# Glycine max Uncharacterized protein (LOC100305847)

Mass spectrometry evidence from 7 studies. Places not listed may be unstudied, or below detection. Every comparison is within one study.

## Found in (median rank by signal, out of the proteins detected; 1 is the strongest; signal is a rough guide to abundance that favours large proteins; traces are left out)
* alternative protein food: #67 of 4300 (1 study)
* seed: #61 of 1800 (2 studies, 52 to 70)
* miso (microbial community with Glycine max): #50 of 1200 (1 study)
* tofu: #56 of 1300 (1 study)
* radicle: #200 of 3100 (1 study)
* tempeh (microbial community with Glycine max): #120 of 1100 (1 study)
* root: #640 of 5500 (1 study)

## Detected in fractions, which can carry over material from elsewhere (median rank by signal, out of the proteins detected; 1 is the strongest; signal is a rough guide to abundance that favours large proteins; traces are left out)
* seed, protein isolate: #26 of 220 (1 study)

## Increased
* flooding (2 days) vs non-flooded, in wild type — roots including hypocotyl of 4-day-old soybean seedlings, cultivar Enrei — 1.7× (n=3)
* flooding (2 days) vs non-flooded, in mutant line — roots including hypocotyl of 4-day-old soybean seedlings, flooding-tolerant mutant line — 1.6× (n=3)